## Metabolites identified in cell pellets of Synechococcus elongatus PCC 6301

Synechococcus elongatus PCC 6301 is a unicellular freshwater cyanobacterium that is widely used as a model organism. Cells were grown in shaking flasks, pelleted, and extracted with 80% methanol, and the extracts were analysed by LC-MS/MS. Compounds were named by library matching of their fragment spectra.

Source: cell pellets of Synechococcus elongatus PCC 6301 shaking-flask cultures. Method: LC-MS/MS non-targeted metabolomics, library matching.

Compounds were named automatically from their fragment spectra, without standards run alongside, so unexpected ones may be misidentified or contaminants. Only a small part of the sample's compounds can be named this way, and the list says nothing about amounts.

Biopterin
gamma-Glutamylmethionine
Loliolide
Lumazine
Lumichrome
N-Acetylglutamic acid

Loliolide is a monoterpenoid lactone formed when carotenoids break down. Biopterin and lumazine are pteridines of the kind commonly found in cyanobacteria, and lumichrome derives from riboflavin.